Metabolites identified in Pseudomonas sp. 1606 and Bacillus subtilis 3610 co-cultures in LB

Pseudomonas sp. strain 1606 and Bacillus subtilis strain 3610 were grown together in LB broth and sampled between 24 and 96 hours. The aim was to follow which small molecules appear when the two soil bacteria interact. Compounds were named by matching fragment spectra against public spectral libraries.

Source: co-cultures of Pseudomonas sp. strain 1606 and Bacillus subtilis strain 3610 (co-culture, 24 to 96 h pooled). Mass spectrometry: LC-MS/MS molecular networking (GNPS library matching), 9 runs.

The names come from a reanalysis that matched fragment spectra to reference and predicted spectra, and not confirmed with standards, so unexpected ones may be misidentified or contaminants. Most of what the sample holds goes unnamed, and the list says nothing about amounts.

2-n-Hexyl-5-n-propylresorcinol: found in 9 of 9 runs; Dihydroaeruginoic acid: found in 8 of 9 runs; Cyclo(Trp-Pro): found in 6 of 9 runs; Lumichrome: found in 5 of 9 runs; Arginine hexanoyl conjugate: found in 4 of 9 runs; Kynurenine: found in 3 of 9 runs; Asp-Phe: found in 2 of 9 runs.

2-n-Hexyl-5-n-propylresorcinol, an antimicrobial alkylresorcinol known from pseudomonads such as Pseudomonas chlororaphis, was matched in every co-culture run. Dihydroaeruginoic acid belongs to the Pseudomonas pyochelin siderophore pathway. The dipeptide Asp-Phe may derive from peptides in the tryptone of the medium.